**PDIL-3b – Protein disulfide isomerase L-3b, Glycine max**

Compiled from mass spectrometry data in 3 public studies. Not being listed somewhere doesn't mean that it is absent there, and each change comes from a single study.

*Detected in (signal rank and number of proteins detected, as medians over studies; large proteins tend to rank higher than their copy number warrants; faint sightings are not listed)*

  alternative protein food | rank 2000 of 4300 (1 study)
  leaf | rank 3300 of 7200 (1 study)
  root | rank 3400 of 5500 (1 study)